## Polar metabolites in wild-type mouse cortex (HILIC LC-MS, negative ion mode)

Cortex from 3-month-old male wild-type mice, the reference group in a study of Fmr1 knockout mice modelling Fragile X syndrome, was extracted with 80% methanol. Acidic and phosphorylated metabolites, including TCA cycle intermediates and nucleotides, were measured on a targeted panel by HILIC with negative-mode mass spectrometry.

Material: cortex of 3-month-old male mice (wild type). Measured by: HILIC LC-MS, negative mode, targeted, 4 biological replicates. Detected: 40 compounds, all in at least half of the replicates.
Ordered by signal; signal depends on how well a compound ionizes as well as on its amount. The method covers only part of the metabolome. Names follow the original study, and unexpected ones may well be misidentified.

N-Acetylaspartic acid; AMP; Lactic acid; Glutamic acid; Isocitric acid; Citric acid; Malic acid; ADP; Galactose; UMP; NADH; ATP; Glucosamine 6-phosphate; UDP; Succinic acid; Methylmalonic acid.
Fumaric acid; 3-Phosphoglyceric acid; Guanosine; Uridine; Glycerol 3-phosphate; Gluconic acid; CMP; Itaconic acid; Adenosine; Phosphoenolpyruvic acid; Uracil; Pyruvic acid; UTP; CDP; Orotic acid; Uric acid.
Azelaic acid; cAMP; Glycerol; Phosphocreatine; Xylose; Xanthosine; CTP; Sedoheptulose.

N-acetylaspartate, a neuron-enriched metabolite abundant in brain, gives the strongest signal, followed by AMP, lactate and glutamate, with citrate, isocitrate and malate close behind. AMP far exceeds ATP and phosphocreatine is very low, a pattern typical of energy-charge breakdown in the interval between dissection and freezing rather than of living tissue. The peak labelled galactose may include other hexoses such as glucose, which share its mass.